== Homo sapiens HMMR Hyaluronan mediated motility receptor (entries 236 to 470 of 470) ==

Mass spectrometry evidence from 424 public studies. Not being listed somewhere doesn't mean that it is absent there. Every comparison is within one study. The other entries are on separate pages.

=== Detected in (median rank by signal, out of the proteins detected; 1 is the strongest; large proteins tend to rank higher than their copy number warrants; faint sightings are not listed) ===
• LP-1 cells  #5000 of 8100 (1 study)
• Huh7 cells (Homo sapiens with SARS coronavirus)  #4500 of 6500 (1 study)
• LM2 cells  #4800 of 7400 (1 study)
• LPS141 cells  #4600 of 6600 (1 study)
• QBI-293 cells  #4700 of 7000 (1 study)
• iPSC-derived cardiomyocytes  #6000 of 11000 (1 study)
• MAST109 cells  #5300 of 8700 (1 study)
• HepG2 cells  #5100 of 8000 (8 studies, middle half 4800 to 5500)
• A-498 cells  #5100 of 7400 (1 study)
• iPSC-derived astrocytes (Homo sapiens with JC polyomavirus)  #5200 of 7600 (1 study)
• OPM-2 cells  #5400 of 8100 (1 study)
• PSN1 cells  #5600 of 8900 (1 study)
• CD4+ T cells  #5300 of 7700 (1 study)
• TT cells  #5600 of 8100 (1 study)
• IMR-90 cells  #5900 of 8500 (1 study)

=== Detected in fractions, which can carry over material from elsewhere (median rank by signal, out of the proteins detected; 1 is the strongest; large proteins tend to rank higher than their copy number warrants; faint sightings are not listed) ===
• HAP1 cells, nucleus  #240 of 2400 (1 study)
• fibroblasts, organelles (Homo sapiens with Murine respirovirus)  #660 of 6700 (1 study)
• fibroblasts, organelles  #670 of 6700 (1 study)
• K562 cells, NP-40-soluble fraction  #760 of 5400 (1 study)
• fibroblasts, nucleus (Homo sapiens with Murine respirovirus)  #1600 of 6600 (1 study)
• PC-3 cells, membranes  #1300 of 4600 (1 study)
• fibroblasts, nucleus  #1600 of 6600 (1 study)
• fibroblasts, cytosol (Homo sapiens with Murine respirovirus)  #1700 of 5900 (1 study)
• fibroblasts, cytosol  #1800 of 6100 (1 study)

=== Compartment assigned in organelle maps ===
• nucleus (UniProt gives cell surface and cytoplasm)  U2OS cells
• cytosol  NCI-H2009 cells
• microtubule cytoskeleton  HEK293 cells
• ribosome  CFBE41o- cells

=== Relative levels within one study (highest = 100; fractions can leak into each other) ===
• haematopoietic and lymphoid cancer cell lines 100, bone cancer cell lines 77, autonomic ganglia cancer cell lines 74, esophagus cancer cell lines 71, down to kidney cancer cell lines 41
• HCC1937 cells 100, BT-549 cells 67, HCC1954 cells 60, LCC2 cells 49, down to SK-BR-3 cells 35
• SUM149PT cells 100, HCC1143 cells 59, MDA-MB-157 cells 56, HCC38 cells 52, down to HCC1419 cells 28
• HCC1937 cells 100, HCC1599 cells 31, MDA-MB-468 cells 30, BT-549 cells 26, down to HCC2157 cells 16
• induced pluripotent stem cells 100, embryoid bodies 59, foreskin fibroblasts 30
• induced pluripotent stem cells 100, HT-29 cells 43, RKO cells 6
• embryonic stem cells 100, foreskin fibroblasts 56, embryoid bodies 52
• embryonic stem cells 100, foreskin fibroblasts 48, embryoid bodies 48
• UT-7 cells 100, RS4;11 cells 90, HEL92.1.7 cells 76, SIG-M5 cells 76, down to ME-1 cells 5
• KYSE-270 cells 100, SU.86.86 cells 99, COR-L24 cells 19, TT cells 9
• HLE cells 100, HuH-6 cells 93, HLF cells 87, PH5CH hepatocytes 71, down to HuH-1 cells 20
• NCI-H2030 cells 100, K562 cells 100, BLM cells 78, SK-MEL-2 cells 64, down to MCF7 cells 15
• MIA PaCa-2 cells 100, SW1990 cells 78, Panc 10.05 cells 70, AsPC-1 cells 64, down to HPAC cells 38
• K562 cells 100, U2OS cells 96, A549 cells 77, Jurkat cells 56, down to HepG2 cells 4
• PH5CM-LTb1 cells 100, HLE cells 91, Huh-6 cells 86, HLF cells 79, down to HuH-1 cells 18
• K562 cells 100, NOMO-1 cells 74, MOLM-16 cells 39

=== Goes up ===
• 22Rv1 prostate cancer cells vs benign RWPE-1 cells, both in MEM [human 22Rv1 prostate cancer cells vs human RWPE-1 benign prostate epithelial cells]: 1.8-fold (n=3)
• second-passage xenograft vs primary sample [FACS-purified hCD45+ hCD33+ leukemic blasts from acute myeloid leukemia]: quantified only in Xenograft P2 (n=5)
• EBV infection (2 days) vs uninfected [primary B cells isolated from human peripheral blood and cultured]: 1.5-fold (n=3)
• EBV infection (4 days) vs uninfected [primary B cells isolated from human peripheral blood and cultured]: 10-fold (n=3)
• EBV infection (7 days) vs uninfected [primary B cells isolated from human peripheral blood and cultured]: 7.8-fold (n=3)
• EBV infection (14 days) vs uninfected [primary B cells isolated from human peripheral blood and cultured]: 7-fold (n=3)
• EBV infection (28 days) vs uninfected [primary B cells isolated from human peripheral blood and cultured]: 5-fold (n=3)
• BRG1 knockout after 8 months vs early time point [human HCT116 colorectal cancer cells]: 1.4-fold (n=2)
• MLN4924 (2 µM, 24 h) vs DMSO [human HEK293T cells]: 1.8-fold (n=3)
• chronic heat stress 39 °C for 1 day vs 37 °C, Hsp90α knockout [human HEK293T cells]: 1.7-fold (n=3)
• MG132 vs DMSO in complete medium [human HEK293T cells]: 1.7-fold (n=4)
• MLN4924 vs DMSO in complete medium [human HEK293T cells]: 2.3-fold (n=4)
• MLN4924 vs DMSO in cysteine-free medium [human HEK293T cells]: 1.9-fold (n=4)
• HCMV infection (48 h) vs mock, in wild-type cells [human HFF-1 foreskin fibroblasts]: quantified only in WT HCMV 48h (n=4)
• HCMV infection (72 h) vs mock, in wild-type cells [human HFF-1 foreskin fibroblasts]: quantified only in WT HCMV 72h (n=4)
• NCGC-6782 (1 µM, 24 h) vs DMSO [human HT-1080 cells]: 2-fold (n=4)
• PSTK knockout vs wild type, both treated with BSO [human HT-1080 cells]: 7-fold (n=5)
• BSO vs untreated, in PSTK knockout cells [human HT-1080 cells]: 6.2-fold (n=5)
• 6 h (S phase) vs 0 h after release from palbociclib arrest [human hTERT-RPE-1 cells synchronised with palbociclib]: 1.8-fold (n=2)
• 10 h (G2) vs 0 h after release from palbociclib arrest [human hTERT-RPE-1 cells synchronised with palbociclib]: 3.6-fold (n=2)
• 15 h (M/early G1) vs 0 h after release from palbociclib arrest [human hTERT-RPE-1 cells synchronised with palbociclib]: 4.3-fold (n=2)
• iPSC 201B7 vs parental dermal fibroblasts [human induced pluripotent stem cells 201B7 vs human dermal fibroblasts HDF1388 in culture]: quantified only in iPSC (n=3)
• JC polyomavirus infection (day 21) vs mock infection [small extracellular vesicles from the supernatant of human iPSC-derived astrocytes]: quantified only in JCPyV D21 (n=4)
• JC polyomavirus infection (day 28) vs mock infection [small extracellular vesicles from the supernatant of human iPSC-derived astrocytes]: quantified only in JCPyV D28 (n=4)
• passage 0 vs day 17 of differentiation [human induced pluripotent stem cells differentiated into keratinocytes in culture]: 2.1-fold (n=5)
• pitavastatin plus GGPP vs pitavastatin alone, in BRAF-inhibitor resistant cells [human K029A melanoma cells]: 2.3-fold (n=3)
• large cell carcinoma vs adenocarcinoma [early-stage non-small cell lung cancer tumours]: 1.4-fold (n=22)
• large cell neuroendocrine carcinoma vs adenocarcinoma [early-stage non-small cell lung cancer tumours]: 1.9-fold (n=10)
• cisplatin-resistant vs cisplatin-sensitive [human MDA-MB-231 triple-negative breast cancer cells]: 1.9-fold (n=3)
• TR-57 (150 nM, 48 h) vs DMSO vehicle [human MDA-MB-231 triple-negative breast cancer cells]: 2-fold (n=11)
• talazoparib (50 nM, 48 h) vs DMSO [human MEL202 uveal melanoma cells with SF3B1 R625G mutation]: 2.6-fold (n=3)
• talazoparib (50 nM, 48 h) vs DMSO [human MEL202 R625G-DEG (SF3B1 revertant, degron knock-in) uveal melanoma cells]: 1.8-fold (n=2)
• wheldone (1 µM, 24 h) vs DMSO [human OV231 ovarian cancer cells]: 1.6-fold (n=3)
• BCL2 inhibitor (72 h) vs DMSO [human high-grade serous ovarian cancer cells]: 9.9-fold (n=3)
• wheldone (1 µM, 24 h) vs DMSO [human OVCAR3 ovarian cancer cells]: 2.1-fold (n=3)
• PC3 prostate cancer cells vs benign RWPE-1 cells, both in MEM [human PC3 prostate cancer cells vs human RWPE-1 benign prostate epithelial cells]: 2.3-fold (n=3)
• 48 h after enzymatic dissociation vs undissociated monolayer [human induced pluripotent stem cell-derived retinal pigment epithelium monolayers]: 3.2-fold (n=3)
• KSFM vs MEM culture medium in RWPE-1 cells [human RWPE-1 benign prostate epithelial cells]: 1.5-fold (n=3)
• VZV infection (48 h) vs uninfected [human SK-N-BE2 neuroblastoma cells]: 1.7-fold (n=12)
• VZV infection (30 h) vs uninfected [human SK-N-BE2 neuroblastoma cells]: 1.7-fold (n=4)
• 500 nM decitabine vs untreated [human SKOV3-IP1 ovarian cancer cells]: 5.5-fold (n=3)
• MZ1-resistant vs parental [human SUM159 breast cancer cells]: 1.6-fold (n=4)
• 10 µM ALGERNON (72 h) vs untreated [human U251 glioblastoma cells]: 1.9-fold (n=3)
• temozolomide for 6 days vs untreated [human U251 glioblastoma cells under continuous temozolomide treatment]: 1.8-fold (n=5)

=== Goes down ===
• 6 Gy irradiation (48 h) vs untreated, in PBRM1 knockout cells [human 1BR3-hTERT immortalized fibroblasts]: 2.4-fold (n=2)
• long-term zinc treatment vs untreated [human 22Rv1 prostate cancer cells]: 2.2-fold (n=3)
• A922500 (DGAT1 inhibitor, 72 h) vs untreated [human A375 melanoma cells]: 1.9-fold (n=3)
• vemurafenib (24 h) vs untreated [human A375 melanoma cells]: 3.5-fold (n=3)
• riboflavin-deficient vs 1 µM riboflavin medium, 144 h [human A375 melanoma cells]: quantified only in riboflavin 144 h (n=5)
• gefitinib (48 h) vs untreated, both with control siRNA [human A431 epidermoid carcinoma cells]: 1.7-fold (n=3)
• bleomycin (60 ug/mL, 72 h) vs DMSO control [human A549 lung adenocarcinoma cells]: quantified only in DMSO control (n=5)
• A. baumannii outer membrane vesicles (100 μg/ml, 3 h) vs PBS [human A549 lung epithelial cells]: 1.4-fold (n=5)
• dexamethasone (1 µM, 48 h) vs untreated [human A549 lung adenocarcinoma cells]: 6.6-fold (n=4)
• influenza A virus infection (18 h) vs mock [human A549 cells]: 1.6-fold (n=3)
• TGS1 knockdown vs control shRNA [human acute myeloid leukaemia cells]: 1.8-fold (n=3)
• LPS (24 h) vs untreated [differentiated polarized monolayers of human ARPE-19 cells]: 2.1-fold (n=3)
• cortical organoids (IDMA medium) vs undifferentiated iPSCs [10-week cortical organoids differentiated from human induced pluripotent stem cells vs human induced pluripotent stem cells (UCLiOO017-A-1 line)]: quantified only in iPSC (n=3)
• embryoid bodies vs iPSCs [embryoid bodies differentiated from human hi12 iPSCs vs human hi12 induced pluripotent stem cells]: 1.7-fold (n=3)
• embryoid body differentiation vs undifferentiated stem cells [embryoid bodies differentiated from human H9 embryonic stem cells vs human H9 embryonic stem cells]: 2-fold (n=3)
• embryoid body differentiation vs undifferentiated stem cells [embryoid bodies differentiated from human HS980 embryonic stem cells vs human HS980 embryonic stem cells]: 2.1-fold (n=3)
• orthochromatic stage vs polychromatophilic stage [FACS-sorted erythroid cells from in vitro differentiation of human CD34+ hematopoietic stem and progenitor cells]: 3.2-fold (n=4)
• 5 µM FRB44 vs untreated [patient-derived GNS166 glioma stem cells cultured as adherent neural stem cell cultures]: 1.6-fold (n=4)
• YRDC knockdown vs control knockdown, both in high threonine medium [human GSC456 glioblastoma stem cells]: 1.8-fold (n=4)
• NUP58 hypomorphic mutant clones vs empty vector control, both early passage [human HAP1 cells]: 1.3-fold (n=3)
• BI03058451 (1 µM, 24 h) vs DMSO [human HEK293 cells]: 1.4-fold (n=3)
• cycloheximide (100 µg/ml, 24 h) vs DMSO [human HEK293 cells]: 1.4-fold (n=3)
• CC-885 (1 µM, 24 h) vs DMSO [human HEK293 cells]: 1.4-fold (n=3)
• cPDS vs untreated [human HEK293T cells]: 1.5-fold (n=5)
• MVA infection (18 h) vs mock-infected [human HFFF-TERT telomerase-immortalised foreskin fibroblasts]: 1.4-fold (n=2)
• CD44 siRNA knockdown vs control [human Hs578T breast cancer cells]: 2.5-fold (n=3)
• RSL3 vs vehicle (DMSO) [human HT-1080 fibrosarcoma cells]: 1.5-fold (n=3)
• PHD2 and GSTP1 double knockout vs control [human HT29 colorectal cancer cells]: 1.9-fold (n=3)
• replicative senescent vs proliferative [NP-40-soluble fraction of human IMR90 lung fibroblasts]: 2.1-fold (n=4)
• replicative senescent vs proliferative, both ATP-supplemented [NP-40-soluble fraction of human IMR90 lung fibroblasts]: 2.1-fold (n=4)
• Inflachromene (5 days) vs untreated [proliferative early-passage human IMR90 lung fibroblasts]: quantified only in untreated (n=3)
• serum starvation (0.01% FBS, 1 day) vs complete medium [proliferative early-passage human IMR90 lung fibroblasts]: quantified only in untreated (n=3)
• hydrogen peroxide (2 h, lysed 24 h later) vs untreated [proliferative early-passage human IMR90 lung fibroblasts]: 2.2-fold (n=3)
• replicative senescence vs proliferative cells [human IMR90 lung fibroblasts]: 2.3-fold (n=4)
• induced hepatocytes vs iPSCs, both control [induced hepatocytes differentiated from human iPSCs in culture vs human induced pluripotent stem cells]: quantified only in iPSC control (n=5)
• Ngn2-induced neurons (18 days) vs hiPSCs [human hiPSC-derived Ngn2-induced neurons vs human hiPSCs]: 30-fold (n=2)
• day 1 vs day 0 of neuronal differentiation [H9 human embryonic stem cells differentiating into induced neurons by NGN2 induction]: 1.6-fold (n=2)
• day 2 vs day 0 of neuronal differentiation [H9 human embryonic stem cells differentiating into induced neurons by NGN2 induction]: 2.4-fold (n=2)
• day 4 vs day 0 of neuronal differentiation [H9 human embryonic stem cells differentiating into induced neurons by NGN2 induction]: 5.9-fold (n=2)
• day 6 vs day 0 of neuronal differentiation [H9 human embryonic stem cells differentiating into induced neurons by NGN2 induction]: 5.7-fold (n=2); this study has 3 more such comparisons
• day 7 of neuronal induction vs undifferentiated iPSCs [human iPSC-derived cells carrying doxycycline-inducible NGN2, cultured feeder-free]: quantified only in iPSC (n=3)
• day 14 of neuronal induction vs undifferentiated iPSCs [human iPSC-derived cells carrying doxycycline-inducible NGN2, cultured feeder-free]: quantified only in iPSC (n=3)
• day 60 vs day 5 of maturation, wild type [human iPSC-derived cardiomyocytes]: quantified only in WT day 5 (n=3)
• day 17 of differentiation vs day 0 [human induced pluripotent stem cells differentiated into keratinocytes in culture]: 3.8-fold (n=5)
• day 3 of neuronal differentiation vs undifferentiated iPSCs [human KOLF2.1J iPSCs differentiated into neurons in culture]: 3.5-fold (n=5)
• day 7 of neuronal differentiation vs undifferentiated iPSCs [human KOLF2.1J iPSCs differentiated into neurons in culture]: 12-fold (n=5)
• day 14 of neuronal differentiation vs undifferentiated iPSCs [human KOLF2.1J iPSCs differentiated into neurons in culture]: 5-fold (n=5)
• day 21 of neuronal differentiation vs undifferentiated iPSCs [human KOLF2.1J iPSCs differentiated into neurons in culture]: 4.1-fold (n=5)
• day 3 vs day 0 of doxycycline-induced NGN3 differentiation [human NGN3-inducible iPSC-derived neurons (NGN3m line) differentiated in culture]: 2.5-fold (n=3)
• day 5 vs day 0 of doxycycline-induced NGN3 differentiation [human NGN3-inducible iPSC-derived neurons (NGN3m line) differentiated in culture]: quantified only in Day 0 (n=3)
• day 5 vs day 3 of doxycycline-induced NGN3 differentiation [human NGN3-inducible iPSC-derived neurons (NGN3m line) differentiated in culture]: quantified only in Day 3 (n=3)
• day 4 of differentiation vs day 0 iPSCs [human Ff-I01 iPSCs differentiated into hepatocyte-like cells in 2D culture]: 2.5-fold (n=2)
• day 7 of differentiation vs day 0 iPSCs [human Ff-I01 iPSCs differentiated into hepatocyte-like cells in 2D culture]: 2.8-fold (n=3)
• day 9 of differentiation vs day 0 iPSCs [human Ff-I01 iPSCs differentiated into hepatocyte-like cells in 2D culture]: 2.6-fold (n=3)
• day 11 of differentiation vs day 0 iPSCs [human Ff-I01 iPSCs differentiated into hepatocyte-like cells in 2D culture]: 5.7-fold (n=3); this study has 3 more such comparisons
• pitavastatin (24 h) vs DMSO, in BRAF-inhibitor resistant cells [human K029A melanoma cells]: 2.3-fold (n=3)
• pitavastatin (24 h) vs DMSO, in LacZ-expressing cells [chronically BRAF-inhibitor adapted human K029A melanoma cells]: 1.6-fold (n=3)
• PMA vs untreated, in SNORD91A-inactivated cells [human K562 cells with SNORD91A gene inactivated]: quantified only in SNORD91A KO untreated (n=4)
• ATP6V1E1 knockdown vs non-targeting control [lysosomes isolated by Lyso-IP from human K562 CRISPRi cells (total lysosomal extract)]: 1.7-fold (n=3)
• differentiation day 1 (24 h) vs proliferating myoblasts (day -1) [immortalized human KM155C25 skeletal muscle satellite cells]: 2.1-fold (n=3)
• differentiation day 2 (48 h) vs proliferating myoblasts (day -1) [immortalized human KM155C25 skeletal muscle satellite cells]: 2.1-fold (n=3)
• differentiation day 3 (72 h) vs proliferating myoblasts (day -1) [immortalized human KM155C25 skeletal muscle satellite cells]: 2.4-fold (n=3)
• differentiation day 4 (96 h) vs proliferating myoblasts (day -1) [immortalized human KM155C25 skeletal muscle satellite cells]: 2.1-fold (n=3)
• 10 nM R1881 vs ethanol vehicle [human LNCaP cells grown in charcoal-stripped serum medium]: 3.3-fold (n=3)
• compound T (48 h) vs DMSO [human LNCaP cells]: 1.9-fold (n=3)
• day 15 of differentiation vs day 0, wild type [human LUHMES cells differentiated towards neurons in culture]: quantified only in WT day 0 (n=3)
• long-term estrogen-deprived (LTED) cells in their own estrogen-free medium vs parental cells in normal medium [human MCF7 breast cancer cells]: 1.9-fold (n=3)
• long-term estrogen deprivation vs parental regular medium [human MCF7 breast cancer cells]: 2-fold (n=3)
• palbociclib (7 days) vs DMSO, in serum-containing medium [human MDA-MB-231 breast cancer cells]: 2.6-fold (n=2)
• palbociclib (7 days) vs DMSO, serum-free medium for the last 24 h [human MDA-MB-231 breast cancer cells]: 2-fold (n=3)
• doxycycline-induced CTTN knockdown vs uninduced [Mel-167 circulating melanoma tumor cell line with doxycycline-inducible CTTN shRNA]: 3.1-fold (n=3)
• JPH203 vs untreated [human MIA PaCa-2 pancreatic cancer cells]: 1.5-fold (n=3)
• palbociclib (24 h) vs DMSO [human MM.1S multiple myeloma cells]: 2.7-fold (n=2)
• YKL-06-102 (24 h) vs DMSO [human MM.1S multiple myeloma cells]: 2.2-fold (n=2)
• dexamethasone vs solvent control [human MM1.S multiple myeloma cells]: 1.5-fold (n=4)
• E14 (1 µM, 18 h) vs DMSO [human MM.1S multiple myeloma cells]: 1.8-fold (n=4)
• 100 nM crenolanib vs DMSO control [human MOLM-14 acute myeloid leukemia cells]: 1.8-fold (n=3)
• crenolanib plus HPI-1 combination vs DMSO control [human MOLM-14 acute myeloid leukemia cells]: 2.6-fold (n=3)
• ALKAL2 with lorlatinib vs ALKAL2 alone, 24 h [human NB1 neuroblastoma cells]: 1.4-fold (n=2)
• IFN-γ (24 h) vs no IFN-γ, both with PTP4A1 siRNA [human NCI-H1944 lung adenocarcinoma cells]: 1.4-fold (n=3)
• IFN-γ (48 h) vs no IFN-γ, both with PTP4A1 siRNA [human NCI-H1944 lung adenocarcinoma cells]: 1.8-fold (n=3)
• DOT1L inhibitor plus EZH2 inhibitor vs DMSO [human OCI-Ly18 diffuse large B cell lymphoma cells]: 1.6-fold (n=4)
• doxycycline-induced CDS2 knockout vs DMSO vehicle [human OMM2.5 uveal melanoma cells expressing Cas9 with a doxycycline-inducible CDS2 sgRNA]: 3-fold (n=3)
• RMC-7977 (24 h) vs DMSO [human PANC-1 pancreatic cancer cells]: 1.8-fold (n=3)
• RMC-7977 (168 h) vs DMSO [human PANC-1 pancreatic cancer cells]: 2.8-fold (n=3)
• sotorasib (3 days) vs DMSO [human pancreatic ductal adenocarcinoma cells]: 1.6-fold (n=3)
• day 59 duct-like organoids vs day 13 pancreatic progenitors [pancreatic cells differentiated in vitro from human embryonic stem cell line HUES8]: 2.4-fold (n=3)
• 5 uM brequinar (24 h) vs DMSO [human PaTu-8988T pancreatic cancer cells]: 1.3-fold (n=3)
• day 3 vs day 0 of neuronal induction, 2D culture [human ReNcell neural stem cells differentiated into neurons]: 7.1-fold (n=2)
• day 8 vs day 0 of neuronal induction, 2D culture [human ReNcell neural stem cells differentiated into neurons]: 7.9-fold (n=2)
• day 18 vs day 0 of neuronal induction, 2D culture [human ReNcell neural stem cells differentiated into neurons]: 6.3-fold (n=2)
• day 3 vs day 0 of neuronal induction, 3D culture [human ReNcell neural stem cells differentiated into neurons]: 2-fold (n=2); this study has 2 more such comparisons
• differentiation for 10 days vs undifferentiated, wild type [human SH-SY5Y neuroblastoma cells]: 5.6-fold (n=3)
• 10-fold excess cysteine vs complete medium (24 h) [human SKBR3 cells]: 1.8-fold (n=3)
• 4 days vs 0 min of differentiation [human pluripotent stem cells differentiating into cerebral organoids]: 1.5-fold (n=4)
• 8 days vs 0 min of differentiation [human pluripotent stem cells differentiating into cerebral organoids]: 1.7-fold (n=4)
• hypoxia vs normoxia, both at pH 6.4 [human SW1222 colorectal cancer cells]: 2.2-fold (n=3)
• acidic pH 6.4 vs pH 7.4, both in hypoxia [human SW1222 colorectal cancer cells]: 3-fold (n=3)
• SW620 vs SW480 cells [human SW620 colorectal adenocarcinoma cells vs human SW480 colorectal adenocarcinoma cells]: 1.6-fold (n=3)
• Semliki Forest virus infection vs mock [human THP-1 cells]: 2.7-fold (n=4)
• 10 µM L41 (72 h) vs untreated [human U251 glioblastoma cells]: 2.1-fold (n=3)
• Nutlin-3a (24 h) vs DMSO, in parental cells [human U2OS osteosarcoma cells]: 1.7-fold (n=10)
• DON vs untreated [human U937 promonocytic cells]: 1.6-fold (n=3)
• DON plus prostratin vs untreated [human U937 promonocytic cells]: 1.7-fold (n=3)
• 100 mM ethanol for 48 h vs untreated [human VL-17A cells (HepG2 derivative overexpressing alcohol dehydrogenase and CYP2E1)]: 2.5-fold (n=5)

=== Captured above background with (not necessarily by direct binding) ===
• p62 pull-down vs IgG control, untreated cells [anti-p62 immunoprecipitates from human A549 cells vs IgG control immunoprecipitates from human A549 cells]: 3.5-fold (n=4)
• PHB2-BirA*-Flag pull-down vs BirA*-Flag alone [streptavidin pull-downs from human cultured cells expressing BirA*-Flag fusions]: 4.3-fold (n=3)
• TurboID-PARP7 pull-down vs parental cells without TurboID [streptavidin pull-downs of biotinylated proteins from human HAP1 cells]: quantified only in TurboID-PARP7 (n=3)
• FLAG-MAPK1 pull-down vs empty vector pull-down [anti-FLAG pull-downs from human HCT116 colon cancer cells]: 4.8-fold (n=6)
• GSK3B pull-down vs mouse IgG, both DMSO 30 min [immunoprecipitates from human HCT116 cells]: 11-fold (n=4)
• TurboID-UPF3B wild type vs TurboID control [proximity-labelled proteins in human Flp-In T-REx 293 UPF3B knockout cells]: quantified only in UPF3B wild type (n=3)
• RNPS1 RRM-TurboID vs NLS-TurboID control [streptavidin pull-downs of biotinylated proteins from human HEK293 Flp-In T-REx cells expressing FLAG-TurboID constructs]: quantified only in RNPS1 RRM (n=4)
• FLAG-SCRIB pull-down vs control pull-down [anti-FLAG pull-downs from human HEK293T cells]: 62-fold (n=9)
• BirA*-LSD1 pull-down vs BirA*-NLS [streptavidin pull-downs from human HEK293T cells transiently expressing BirA* fusion proteins]: 3.2-fold (n=3)
• BirA*-PHF21A pull-down vs BirA*-NLS [streptavidin pull-downs from human HEK293T cells transiently expressing BirA* fusion proteins]: 4.1-fold (n=3)
• APEX2-HspB2 with equimolar HspB3 vs APEX2-NLS control [streptavidin pull-downs of biotinylated proteins from human HEK293T cells]: 4.9-fold (n=2)
• BioID2-LRRK2 pull-down vs BioID2 tag alone [BioID2 streptavidin pull-downs from human HEK293T cells]: 17-fold (n=9)
• oligo-pS94-NME1 bait vs unphosphorylated NME1 bait [NME1 pull-downs from human HEK293T cell lysate]: 2.5-fold (n=4, technical repeats)
• split TurboID tau repeat domain proximity labeling vs mock transfection [streptavidin pull-downs of biotinylated proteins from human HEK293T cells]: quantified only in split TurboID TauRD (n=6)
• MCP-VIRF2-ICP4-11-MLLx3 pull-down vs unfused MCP pull-down [anti-FLAG pull-downs from human HEK293T cells expressing dCas9 and a CXCR4-targeting gRNA]: quantified only in VIRF2-ICP4-MLLx3 (n=4)
• FLAG-MAPK1 pull-down vs empty vector pull-down [anti-FLAG pull-downs from human HKE3 colon cancer cells]: 2.1-fold (n=6)
• NDP52 IP vs control IP, both irradiated [human Group 3 medulloblastoma cells]: quantified only in NDP52 IP irradiated (n=3)
• miniTurbo-mCherry-p62 proximity labelling vs mCherry-p62 without miniTurbo [streptavidin pull-downs of biotinylated proteins from human RPE1 cells stably expressing mCherry-p62]: 2.2-fold (n=4)
• TurboID-CSN5 with biotin vs without biotin [streptavidin pull-downs from human RPMI8226 cells expressing TurboID-CSN5]: 2.3-fold (n=3)
• MX2-TurboID fusion vs TurboID released from MX2 (T2A control), both infected with HSV-1 [streptavidin pull-downs of biotinylated proteins from human U87-MG cells expressing doxycycline-induced MX2 constructs with TurboID]: 2.2-fold (n=4)

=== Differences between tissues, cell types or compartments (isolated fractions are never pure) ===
• fibroblasts vs iPSCs [Homo sapiens]: 3.4-fold lower (n=3)
• foreskin fibroblasts vs H9 embryonic stem cells [Homo sapiens]: 1.7-fold lower (n=3)
• foreskin fibroblasts vs HS980 embryonic stem cells [Homo sapiens]: 2.1-fold lower (n=3)
• immortalized HCMEC/D3 cells vs primary HBMVEC [Homo sapiens]: 5.1-fold higher (n=3)
• HepG2 cells vs PH5CH hepatocytes [Homo sapiens]: 3.1-fold lower (n=3)
• HT-29 cells vs iPSCs [Homo sapiens]: 2.3-fold lower (n=3)
• blood vessels vs alveoli [laser-microdissected formalin-fixed paraffin-embedded lung sections from people with idiopathic pulmonary fibrosis]: 5.7-fold higher (n=3)
• nucleus vs cytosol [human neural stem cells]: 1.8-fold lower (n=4)
• RKO cells vs iPSCs [Homo sapiens]: 16-fold lower (n=3)

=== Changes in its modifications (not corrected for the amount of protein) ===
• K300 acetylation (O75330): MS-275 (3 µM, 24 h) vs untreated [human HAP1 cells]: 1.3-fold higher (n=3)
• K419 acetylation (O75330): HDAC3 knockout with catalytically inactive HDAC3 vs wild type [human HAP1 cells]: 2.2-fold higher (n=3)
• K657 acetylation (O75330): MS-275 (3 µM, 24 h) vs untreated [human HAP1 cells]: 1.3-fold higher (n=3)
• S20 phosphorylation (O75330): cisplatin for 24 h vs untreated, V5 control cells [human OVCAR5 ovarian cancer cells]: 2.2-fold higher (n=4)
• S20 phosphorylation (O75330): vvDD-IL2 vaccinia virus infection vs mock [human PANC-1 pancreatic carcinoma cells]: 1.5-fold lower (n=4)
• S20 phosphorylation (O75330): MRTX1257 (72 h) vs DMSO [human SW837 colorectal cancer cells]: 1.5-fold lower (n=4)
• S20 phosphorylation (O75330): 10 µM ALGERNON (72 h) vs untreated [human U251 glioblastoma cells]: 2-fold higher (n=4)
• S65 phosphorylation (O75330): 30 min anti-IgM stimulation vs unstimulated, both with DMSO solvent [human BL-2 Burkitt lymphoma cells]: 2.3-fold lower (n=2)
• S65 phosphorylation (O75330): vvDD-IL2 vaccinia virus infection vs mock [human PANC-1 pancreatic carcinoma cells]: 2.6-fold lower (n=4)
• S65 phosphorylation (O75330): 4 days vs 0 min of differentiation [human pluripotent stem cells differentiating into cerebral organoids]: 1.8-fold lower (n=4)
• S65 phosphorylation (O75330): 8 days vs 0 min of differentiation [human pluripotent stem cells differentiating into cerebral organoids]: 2.2-fold lower (n=4)
• S65 phosphorylation (O75330): MRTX1257 (72 h) vs DMSO [human SW837 colorectal cancer cells]: 1.9-fold lower (n=4)
• T703 phosphorylation (O75330): 30 min anti-IgM stimulation vs unstimulated, both with DMSO solvent [human BL-2 Burkitt lymphoma cells]: 5.7-fold lower (n=2)